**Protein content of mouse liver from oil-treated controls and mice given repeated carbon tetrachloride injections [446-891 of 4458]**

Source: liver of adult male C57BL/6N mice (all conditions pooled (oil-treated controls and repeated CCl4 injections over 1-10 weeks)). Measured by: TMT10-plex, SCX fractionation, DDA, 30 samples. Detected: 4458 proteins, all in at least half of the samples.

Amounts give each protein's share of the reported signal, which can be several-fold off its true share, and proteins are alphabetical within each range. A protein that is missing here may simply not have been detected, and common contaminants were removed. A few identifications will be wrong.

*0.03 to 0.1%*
Aadac (Arylacetamide deacetylase)
Abcc6 (ATP-binding cassette sub-family C member 6)
Abcd3 (ATP-binding cassette sub-family D member 3)
Abcf1 (ATP-binding cassette sub-family F member 1)
Abhd14b (Putative protein-lysine deacylase ABHD14B)
Acacb (Acetyl-CoA carboxylase 2)
Acad10 (Acyl-CoA dehydrogenase family member 10)
Acadsb (Short/branched chain specific acyl-CoA dehydrogenase, mitochondrial)
Acbd5 (Acyl-CoA-binding domain-containing protein 5)
Acsm3 (Acyl-coenzyme A synthetase ACSM3, mitochondrial)
Acsm5 (Acyl-coenzyme A synthetase ACSM5, mitochondrial)
Actn2 (Alpha-actinin-2)
Acy3 (N-acyl-aromatic-L-amino acid amidohydrolase (carboxylate-forming))
Adhfe1 (Hydroxyacid-oxoacid transhydrogenase, mitochondrial)
Afdn (Afadin)
Afg3l2 (Mitochondrial inner membrane m-AAA protease component AFG3L2)
Agmat (Guanidino acid hydrolase, mitochondrial)
Agxt (Alanine--glyoxylate aminotransferase)
Agxt2 (Alanine--glyoxylate aminotransferase 2, mitochondrial)
Ahcyl1 (S-adenosylhomocysteine hydrolase-like protein 1)
Ahsa1 (Activator of 90 kDa heat shock protein ATPase homolog 1)
Ahsg (Alpha-2-HS-glycoprotein)
Akr1d1 (Aldo-keto reductase family 1 member D1)
Akr7a2 (Aflatoxin B1 aldehyde reductase member 2)
Alcam (CD166 antigen)
Aldh16a1 (Aldehyde dehydrogenase family 16 member A1)
Anxa1 (Annexin A1)
Anxa7 (Annexin A7)
Ap1b1 (AP-1 complex subunit beta-1)
Ap1g1 (AP-1 complex subunit gamma-1)
Ap2m1 (AP-2 complex subunit mu)
Apex1 (DNA repair nuclease/redox regulator APEX1)
Apoe (Apolipoprotein E)
Arcn1 (Coatomer subunit delta)
Arf4 (ADP-ribosylation factor 4)
Arhgdia (Rho GDP-dissociation inhibitor 1)
Arhgdib (Rho GDP-dissociation inhibitor 2)
Arpc2 (Actin-related protein 2/3 complex subunit 2)
As3mt (Arsenite methyltransferase)
Aspdh (Aspartate dehydrogenase domain-containing protein)
Asph (Aspartyl/asparaginyl beta-hydroxylase)
Atad3a (ATPase family AAA domain-containing protein 3A)
Atl3 (Atlastin-3)
Atp11c (Phospholipid-transporting ATPase 11C)
Atp5f1c (ATP synthase F(1) complex subunit gamma, mitochondrial)
Atp5po (ATP synthase peripheral stalk subunit OSCP, mitochondrial)
Atp6v1a (V-type proton ATPase catalytic subunit A)
Atp6v1b2 (V-type proton ATPase subunit B, brain isoform)
Bbox1 (Gamma-butyrobetaine dioxygenase)
Bcap31 (B-cell receptor-associated protein 31)
Bckdha (2-oxoisovalerate dehydrogenase subunit alpha, mitochondrial)
Bckdhb (2-oxoisovalerate dehydrogenase subunit beta, mitochondrial)
Blmh (Bleomycin hydrolase)
Bphl (Serine hydrolase BPHL)
Bpnt1 (3'(2'),5'-bisphosphate nucleotidase 1)
Ca2 (Carbonic anhydrase 2)
Calm3/Calm2/Calm1 (Calmodulin-3)
Calu (Calumenin)
Capn2 (Calpain-2 catalytic subunit)
Caprin1 (Caprin-1)
Capza2 (F-actin-capping protein subunit alpha-2)
Capzb (F-actin-capping protein subunit beta)
Cars1 (Cysteine--tRNA ligase, cytoplasmic)
Ccdc47 (PAT complex subunit CCDC47)
Ces1c (Carboxylesterase 1C)
Ces2e (Pyrethroid hydrolase Ces2e)
Cfh (Complement factor H)
Ckb (Creatine kinase B-type)
Clic1 (Chloride intracellular channel protein 1)
Clic4 (Chloride intracellular channel protein 4)
Clpp (ATP-dependent Clp protease proteolytic subunit, mitochondrial)
Clpx (ATP-dependent clpX-like chaperone, mitochondrial)
Clybl (Citramalyl-CoA lyase, mitochondrial)
Coq8a (Atypical kinase COQ8A, mitochondrial)
Cox6b1 (Cytochrome c oxidase subunit 6B1)
Cpne3 (Copine-3)
Cpox (Oxygen-dependent coproporphyrinogen-III oxidase, mitochondrial)
Cryz (Quinone oxidoreductase)
Csad (Cysteine sulfinic acid decarboxylase)
Csde1 (Cold shock domain-containing protein E1)
Ctnnb1 (Catenin beta-1)
Ctnnd1 (Catenin delta-1)
Ctsz (Cathepsin Z)
Cyfip1 (Cytoplasmic FMR1-interacting protein 1)
Cyp27a1 (Sterol 26-hydroxylase, mitochondrial)
Cyp2c40 (Cytochrome P450 2C40)
Cyp2d9 (Cytochrome P450 2D9)
Cyp2e1 (Cytochrome P450 2E1)
Cyp51a1 (Lanosterol 14-alpha demethylase)
Dcxr (L-xylulose reductase)
Ddah1 (N(G),N(G)-dimethylarginine dimethylaminohydrolase 1)
Ddb1 (DNA damage-binding protein 1)
Ddi2 (Protein DDI1 homolog 2)
Ddost (Dolichyl-diphosphooligosaccharide--protein glycosyltransferase 48 kDa subunit)
Ddx1 (ATP-dependent RNA helicase DDX1)
Ddx39b (Spliceosome RNA helicase Ddx39b)
Des (Desmin)
Dglucy (D-glutamate cyclase, mitochondrial)
Dhfr (Dihydrofolate reductase)
Dhrs1 (Dehydrogenase/reductase SDR family member 1)
Dhrs4 (Dehydrogenase/reductase SDR family member 4)
Dhx9 (ATP-dependent RNA helicase A)
Dlat (Dihydrolipoyllysine-residue acetyltransferase component of pyruvate dehydrogenase complex, mitochondrial)
Dlst (Dihydrolipoyllysine-residue succinyltransferase component of 2-oxoglutarate dehydrogenase complex, mitochondrial)
Dnaja2 (DnaJ homolog subfamily A member 2)
Dnm1l (Dynamin-1-like protein)
Dnm2 (Dynamin-2)
Dnpep (Aspartyl aminopeptidase)
Dpp4 (Dipeptidyl peptidase 4)
Dpys (Dihydropyrimidinase)
Dpysl2 (Dihydropyrimidinase-related protein 2)
Echdc1 (Ethylmalonyl-CoA decarboxylase)
Eci2 (Enoyl-CoA delta isomerase 2)
Eea1 (Early endosome antigen 1)
Eftud2 (116 kDa U5 small nuclear ribonucleoprotein component)
Ehd3 (EH domain-containing protein 3)
Eif2s1 (Eukaryotic translation initiation factor 2 subunit 1)
Eif2s2 (Eukaryotic translation initiation factor 2 subunit 2)
Eif2s3x (Eukaryotic translation initiation factor 2 subunit 3, X-linked)
Eif3b (Eukaryotic translation initiation factor 3 subunit B)
Eif3c (Eukaryotic translation initiation factor 3 subunit C)
Eif3d (Eukaryotic translation initiation factor 3 subunit D)
Eif3e (Eukaryotic translation initiation factor 3 subunit E)
Eif3g (Eukaryotic translation initiation factor 3 subunit G)
Eif3h (Eukaryotic translation initiation factor 3 subunit H)
Eif3l (Eukaryotic translation initiation factor 3 subunit L)
Eif4g2 (Eukaryotic translation initiation factor 4 gamma 2)
Eif4h (Eukaryotic translation initiation factor 4H)
Eif5 (Eukaryotic translation initiation factor 5)
Eif5a (Eukaryotic translation initiation factor 5A-1)
Eif5b (Eukaryotic translation initiation factor 5B)
Enpep (Glutamyl aminopeptidase)
Entpd5 (Ectonucleoside triphosphate diphosphohydrolase 5)
Ephx1 (Epoxide hydrolase 1)
Erap1 (Endoplasmic reticulum aminopeptidase 1)
Etf1 (Eukaryotic peptide chain release factor subunit 1)
Faah (Fatty-acid amide hydrolase 1)
Fabp5 (Fatty acid-binding protein 5)
FAM120A (Constitutive coactivator of PPAR-gamma-like protein 1)
Farsb (Phenylalanine--tRNA ligase beta subunit)
Fech (Ferrochelatase, mitochondrial)
Fermt2 (Fermitin family homolog 2)
Fgg (Fibrinogen gamma chain)
Fkbp2 (Peptidyl-prolyl cis-trans isomerase FKBP2)
Fkbp4 (Peptidyl-prolyl cis-trans isomerase FKBP4)
Fmo1 (Flavin-containing monooxygenase 1)
Fth1 (Ferritin heavy chain)
Ftl1 (Ferritin light chain 1)
Galm (Galactose mutarotase)
Gamt (Guanidinoacetate N-methyltransferase)
Gars1 (Glycine--tRNA ligase)
Gart (Trifunctional purine biosynthetic protein adenosine-3)
Gbe1 (1,4-alpha-glucan-branching enzyme)
Gcat (2-amino-3-ketobutyrate coenzyme A ligase, mitochondrial)
Gck (Hexokinase-4)
Gckr (Glucokinase regulatory protein)
Gda (Guanine deaminase)
Glo1 (Lactoylglutathione lyase)
Glod4 (Glyoxalase domain-containing protein 4)
Glrx3 (Glutaredoxin-3)
Gls2 (Glutaminase liver isoform, mitochondrial)
Gm4952 (Glycine N-acyltransferase-like protein)
Gmps (GMP synthase [glutamine-hydrolyzing])
Gnai2 (Guanine nucleotide-binding protein G(i) subunit alpha-2)
Gnb2 (Guanine nucleotide-binding protein G(I)/G(S)/G(T) subunit beta-2)
Gne (Bifunctional UDP-N-acetylglucosamine 2-epimerase/N-acetylmannosamine kinase)
Gpd2 (Glycerol-3-phosphate dehydrogenase, mitochondrial)
Grhpr (Glyoxylate reductase/hydroxypyruvate reductase)
Grpel1 (GrpE protein homolog 1, mitochondrial)
Gsn (Gelsolin)
Gspt1/Gspt2 (Eukaryotic peptide chain release factor GTP-binding subunit ERF3A)
Gss (Glutathione synthetase)
Gstk1 (Glutathione S-transferase kappa 1)
Gstm2 (Glutathione S-transferase Mu 2)
Gstm3 (Glutathione S-transferase Mu 3)
Gstm6 (Glutathione S-transferase Mu 6)
Gstm7 (Glutathione S-transferase Mu 7)
Gsto1 (Glutathione S-transferase omega-1)
Gstt1 (Glutathione S-transferase theta-1)
Gys2 (Glycogen [starch] synthase, liver)
H1-0 (Histone H1.0)
H2-D1 (H-2 class I histocompatibility antigen, D-B alpha chain)
H2-K1/H2-D1 (H-2 class I histocompatibility antigen, K-B alpha chain)
H6pd (GDH/6PGL endoplasmic bifunctional protein)
Hagh (Hydroxyacylglutathione hydrolase, mitochondrial)
Hao1 (2-Hydroxyacid oxidase 1)
Hba (Hemoglobin subunit alpha)
Hdgf (Hepatoma-derived growth factor)
Hebp1 (Heme-binding protein 1)
Hibadh (3-hydroxyisobutyrate dehydrogenase, mitochondrial)
Hibch (3-hydroxyisobutyryl-CoA hydrolase, mitochondrial)
Hnrnpa1 (Heterogeneous nuclear ribonucleoprotein A1)
Hnrnpd (Heterogeneous nuclear ribonucleoprotein D0)
Hnrnpf (Heterogeneous nuclear ribonucleoprotein F)
Hnrnph2 (Heterogeneous nuclear ribonucleoprotein H2)
Hnrnpl (Heterogeneous nuclear ribonucleoprotein L)
Hnrnpul2 (Heterogeneous nuclear ribonucleoprotein U-like protein 2)
Hoga1 (4-hydroxy-2-oxoglutarate aldolase, mitochondrial)
Hsd11b1 (11-beta-hydroxysteroid dehydrogenase 1)
Hsd17b10 (3-hydroxyacyl-CoA dehydrogenase type-2)
Hsd17b12 (Very-long-chain 3-oxoacyl-CoA reductase)
Hsd17b13 (17-beta-hydroxysteroid dehydrogenase 13)
Hsd3b3/Hsd3b6 (3 beta-hydroxysteroid dehydrogenase/Delta 5-->4-isomerase type 3)
Hsdl2 (Hydroxysteroid dehydrogenase-like protein 2)
Hspe1 (10 kDa heat shock protein, mitochondrial)
Hsph1 (Heat shock protein 105 kDa)
Iah1 (Isoamyl acetate-hydrolyzing esterase 1 homolog)
Iars1 (Isoleucine--tRNA ligase, cytoplasmic)
Iars2 (Isoleucine--tRNA ligase, mitochondrial)
Idh3a (Isocitrate dehydrogenase [NAD] subunit alpha, mitochondrial)
Ighm (Immunoglobulin heavy constant mu)
Ipo5 (Importin-5)
Isoc2a (Isochorismatase domain-containing protein 2A)
Itgb1 (Integrin beta-1)
Itih2 (Inter-alpha-trypsin inhibitor heavy chain H2)
Jup (Junction plakoglobin)
Kars1 (Lysine--tRNA ligase)
Keg1 (Glycine N-acyltransferase-like protein Keg1)
Khsrp (Far upstream element-binding protein 2)
Kif5b (Kinesin-1 heavy chain)
Kng1 (Kininogen-1)
Kyat1 (Kynurenine--oxoglutarate transaminase 1)
Kyat3 (Kynurenine--oxoglutarate transaminase 3)
Lactb2 (Endoribonuclease LACTB2)
Lasp1 (LIM and SH3 domain protein 1)
Lgals1 (Galectin-1)
Lima1 (LIM domain and actin-binding protein 1)
Lman1 (Protein ERGIC-53)
Lman2 (Vesicular integral-membrane protein VIP36)
Lmnb1 (Lamin-B1)
Lonp2 (Lon protease homolog 2, peroxisomal)
Lss (Lanosterol synthase)
Lta4h (Leukotriene A-4 hydrolase)
Lum (Lumican)
Macf1 (Microtubule-actin cross-linking factor 1, isoforms 1/2/3/4)
Macroh2a1 (Core histone macro-H2A.1)
Manf (Mesencephalic astrocyte-derived neurotrophic factor)
Map4 (Microtubule-associated protein 4)
Mars1 (Methionine--tRNA ligase, cytoplasmic)
Mb (Myoglobin)
Mgst1 (Microsomal glutathione S-transferase 1)
Mia2 (Melanoma inhibitory activity protein 2)
Mlec (Malectin)
Mpst (3-mercaptopyruvate sulfurtransferase)
Mrc1 (Macrophage mannose receptor 1)
Msra (Mitochondrial peptide methionine sulfoxide reductase)
Mtarc1 (Mitochondrial amidoxime-reducing component 1)
Mtch2 (Mitochondrial carrier homolog 2)
Mtco2 (Cytochrome c oxidase subunit 2)
Mug2 (Murinoglobulin-2)
Mup2 (Major urinary protein 2)
Myh10 (Myosin-10)
Myh11 (Myosin-11)
Myl1 (Myosin light chain 1/3, skeletal muscle isoform)
Myl11 (Myosin regulatory light chain 11)
Myl12b (Myosin regulatory light chain 12B)
Myl6 (Myosin light polypeptide 6)
Mylk (Myosin light chain kinase, smooth muscle)
Myo18a (Unconventional myosin-XVIIIa)
Myo1c (Unconventional myosin-Ic)
Nadk2 (NAD kinase 2, mitochondrial)
Nampt (Nicotinamide phosphoribosyltransferase)
Naprt (Nicotinate phosphoribosyltransferase)
Nat8f1/Nat8b-ps (N-acetyltransferase 8F1)
Ndufa10 (NADH dehydrogenase [ubiquinone] 1 alpha subcomplex subunit 10, mitochondrial)
Ndufa7 (NADH dehydrogenase [ubiquinone] 1 alpha subcomplex subunit 7)
Ndufa9 (NADH dehydrogenase [ubiquinone] 1 alpha subcomplex subunit 9, mitochondrial)
Ndufb7 (NADH dehydrogenase [ubiquinone] 1 beta subcomplex subunit 7)
Ndufs3 (NADH dehydrogenase [ubiquinone] iron-sulfur protein 3, mitochondrial)
Ndufv1 (NADH dehydrogenase [ubiquinone] flavoprotein 1, mitochondrial)
Ndufv2 (NADH dehydrogenase [ubiquinone] flavoprotein 2, mitochondrial)
Nedd4 (E3 ubiquitin-protein ligase NEDD4)
Nipsnap1 (Protein NipSnap homolog 1)
Nipsnap3b (Protein NipSnap homolog 3B)
Nit1 (Deaminated glutathione amidase)
Nomo1 (BOS complex subunit NOMO1)
Nop56 (Nucleolar protein 56)
Npepps (Puromycin-sensitive aminopeptidase)
Npm1 (Nucleophosmin)
Nqo2 (Ribosyldihydronicotinamide dehydrogenase [quinone])
Nsf (Vesicle-fusing ATPase)
Nsfl1c (NSFL1 cofactor p47)
Oat (Ornithine aminotransferase, mitochondrial)
Opa1 (Dynamin-like GTPase OPA1, mitochondrial)
Pa2g4 (Proliferation-associated protein 2G4)
Pacsin2 (Protein kinase C and casein kinase substrate in neurons protein 2)
Paics (Bifunctional phosphoribosylaminoimidazole carboxylase/phosphoribosylaminoimidazole succinocarboxamide synthetase)
Pbld1 (Phenazine biosynthesis-like domain-containing protein 1)
Pdia5 (Protein disulfide-isomerase A5)
Pdlim5 (PDZ and LIM domain protein 5)
Pebp1 (Phosphatidylethanolamine-binding protein 1)
Pfkfb1 (6-phosphofructo-2-kinase/fructose-2,6-bisphosphatase 1)
Pgrmc1 (Membrane-associated progesterone receptor component 1)
Phb1 (Prohibitin 1)
Pipox (Peroxisomal sarcosine oxidase)
Plin3 (Perilipin-3)
Pmm2 (Phosphomannomutase 2)
Pmpca (Mitochondrial-processing peptidase subunit alpha)
Pon1 (Serum paraoxonase/arylesterase 1)
Pon3 (Serum paraoxonase/lactonase 3)
Ppid (Peptidyl-prolyl cis-trans isomerase D)
Ppp1ca (Serine/threonine-protein phosphatase PP1-alpha catalytic subunit)
Ppp2ca (Serine/threonine-protein phosphatase 2A catalytic subunit alpha isoform)
Ppp2r1a (Serine/threonine-protein phosphatase 2A 65 kDa regulatory subunit A alpha isoform)
Prdx2 (Peroxiredoxin-2)
Prdx3 (Thioredoxin-dependent peroxide reductase, mitochondrial)
Prdx4 (Peroxiredoxin-4)
Prdx5 (Peroxiredoxin-5, mitochondrial)
Prkcsh (Glucosidase 2 subunit beta)
Prodh2 (Hydroxyproline dehydrogenase)
Prpf8 (Pre-mRNA-processing-splicing factor 8)
Prps1 (Ribose-phosphate pyrophosphokinase 1)
Psma1 (Proteasome subunit alpha type-1)
Psma4 (Proteasome subunit alpha type-4)
Psma5 (Proteasome subunit alpha type-5)
Psmb3 (Proteasome subunit beta type-3)
Psmb4 (Proteasome subunit beta type-4)
Psmc1 (26S proteasome regulatory subunit 4)
Psmc6 (26S proteasome regulatory subunit 10B)
Psmd3 (26S proteasome non-ATPase regulatory subunit 3)
Psmd6 (26S proteasome non-ATPase regulatory subunit 6)
Psme1 (Proteasome activator complex subunit 1)
Ptbp1 (Polypyrimidine tract-binding protein 1)
Pura (Transcriptional activator protein Pur-alpha)
Pygb (Glycogen phosphorylase, brain form)
Pygm (Glycogen phosphorylase, muscle form)
Q91V76 (Ester hydrolase C11orf54 homolog)
Qars1 (Glutamine--tRNA ligase)
Qprt (Nicotinate-nucleotide pyrophosphorylase [carboxylating])
Rab18 (Ras-related protein Rab-18)
Rab1b (Ras-related protein Rab-1B)
Rab5c (Ras-related protein Rab-5C)
Rack1 (Small ribosomal subunit protein RACK1)
Ran/Rasl2-9 (GTP-binding nuclear protein Ran)
Rap1b (Ras-related protein Rap-1b)
Rbmxl1 (RNA binding motif protein, X-linked-like-1)
Rbp1 (Retinol-binding protein 1)
Rhoa (Transforming protein RhoA)
Rmdn1 (Regulator of microtubule dynamics protein 1)
Rnf213 (E3 ubiquitin-protein ligase RNF213)
Rnpep (Aminopeptidase B)
Rpl10/Rpl10l (Large ribosomal subunit protein uL16)
Rpl10a (Large ribosomal subunit protein uL1)
Rpl13 (Large ribosomal subunit protein eL13)
Rpl13a (Large ribosomal subunit protein uL13)
Rpl17 (Large ribosomal subunit protein uL22)
Rpl18 (Large ribosomal subunit protein eL18)
Rpl22 (Large ribosomal subunit protein eL22)
Rpl23 (Large ribosomal subunit protein uL14)
Rpl23a (Large ribosomal subunit protein uL23)
Rpl24 (Large ribosomal subunit protein eL24)
Rpl3 (Large ribosomal subunit protein uL3)
Rpl34 (Large ribosomal subunit protein eL34)
Rpl6 (Large ribosomal subunit protein eL6)
Rpl7 (Large ribosomal subunit protein uL30)
Rpl7a (Large ribosomal subunit protein eL8)
Rpl8 (Large ribosomal subunit protein uL2)
Rpn2 (Dolichyl-diphosphooligosaccharide--protein glycosyltransferase subunit 2)
Rps11 (Small ribosomal subunit protein uS17)
Rps12 (Small ribosomal subunit protein eS12)
Rps17 (Small ribosomal subunit protein eS17)
Rps18 (Small ribosomal subunit protein uS13)
Rps19 (Small ribosomal subunit protein eS19)
Rps24 (Small ribosomal subunit protein eS24)
Rps27a/Uba52/Ubb/… (Ubiquitin-ribosomal protein eS31 fusion protein)
Rps8 (Small ribosomal subunit protein eS8)
Rps9 (Small ribosomal subunit protein uS4)
Samhd1 (Deoxynucleoside triphosphate triphosphohydrolase SAMHD1)
Sar1b (Small COPII coat GTPase SAR1B)
Sars1 (Serine--tRNA ligase, cytoplasmic)
Scfd1 (Sec1 family domain-containing protein 1)
Scly (Selenocysteine lyase)
Sds (L-serine dehydratase/L-threonine deaminase)
Sec14l4 (SEC14-like protein 4)
Sec24a (Protein transport protein Sec24A)
Sec63 (Translocation protein SEC63 homolog)
Serbp1 (SERPINE1 mRNA-binding protein 1)
Serpina1e (Alpha-1-antitrypsin 1-5)
Serpinb6 (Serpin B6)
Serpinc1 (Antithrombin-III)
Set (Protein SET)
Sf3b1 (Splicing factor 3B subunit 1)
Sfpq (Splicing factor, proline- and glutamine-rich)
Sfxn1 (Sideroflexin-1)
Skp1 (S-phase kinase-associated protein 1)
Slc25a11 (Mitochondrial 2-oxoglutarate/malate carrier protein)
Slc25a15 (Mitochondrial ornithine transporter 1)
Slc25a20 (Mitochondrial carnitine/acylcarnitine carrier protein)
Slc25a3 (Solute carrier family 25 member 3)
Slco1b2 (Solute carrier organic anion transporter family member 1B2)
Snrnp200 (U5 small nuclear ribonucleoprotein 200 kDa helicase)
Snx2 (Sorting nexin-2)
Snx5 (Sorting nexin-5)
Sod1 (Superoxide dismutase [Cu-Zn])
Sod2 (Superoxide dismutase [Mn], mitochondrial)
Spr (Sepiapterin reductase)
Spta1 (Spectrin alpha chain, erythrocytic 1)
Sptb (Spectrin beta chain, erythrocytic)
Sqor (Sulfide:quinone oxidoreductase, mitochondrial)
Srm (Spermidine synthase)
Srp54 (Signal recognition particle subunit SRP54)
Srp68 (Signal recognition particle subunit SRP68)
Srprb (Signal recognition particle receptor subunit beta)
Srsf1 (Serine/arginine-rich splicing factor 1)
St13 (Hsc70-interacting protein)
Stat1 (Signal transducer and activator of transcription 1)
Stat3 (Signal transducer and activator of transcription 3)
Strap (Serine-threonine kinase receptor-associated protein)
Stt3a (Dolichyl-diphosphooligosaccharide--protein glycosyltransferase subunit STT3A)
Sult1a1 (Sulfotransferase 1A1)
Suox (Sulfite oxidase, mitochondrial)
Tagln (Transgelin)
Taldo1 (Transaldolase)
Tardbp (TAR DNA-binding protein 43)
Tdo2 (Tryptophan 2,3-dioxygenase)
Thnsl2 (Threonine synthase-like 2)
Tjp1 (Tight junction protein 1)
Tmed10 (Transmembrane emp24 domain-containing protein 10)
Tmed9 (Transmembrane emp24 domain-containing protein 9)
Tpm2 (Tropomyosin beta chain)
Tpt1 (Translationally-controlled tumor protein)
Trim28 (Transcription intermediary factor 1-beta)
Ttc38 (Tetratricopeptide repeat protein 38)
Ttc39c (Tetratricopeptide repeat protein 39C)
Ttpa (Alpha-tocopherol transfer protein)
Tuba4a (Tubulin alpha-4A chain)
Txn (Thioredoxin)
Txnl1 (Thioredoxin-like protein 1)
Txnrd1 (Thioredoxin reductase 1, cytoplasmic)
Ubr4 (E3 ubiquitin-protein ligase UBR4)
Ufl1 (E3 UFM1-protein ligase 1)
Upf1 (Regulator of nonsense transcripts 1)
Uqcrb (Cytochrome b-c1 complex subunit 7)
Usp14 (Ubiquitin carboxyl-terminal hydrolase 14)
Usp9x (Ubiquitin carboxyl-terminal hydrolase 9X)
Vapa (Vesicle-associated membrane protein-associated protein A)
Vat1 (Synaptic vesicle membrane protein VAT-1 homolog)
Vdac3 (Non-selective voltage-gated ion channel VDAC3)
Vps35 (Vacuolar protein sorting-associated protein 35)
Vwa5a (von Willebrand factor A domain-containing protein 5A)
Wars1 (Tryptophan--tRNA ligase, cytoplasmic)
Xylb (Xylulose kinase)
Yars1 (Tyrosine--tRNA ligase, cytoplasmic)
Ywhab (14-3-3 protein beta/alpha)
Ywhah (14-3-3 protein eta)
Ywhaq (14-3-3 protein theta)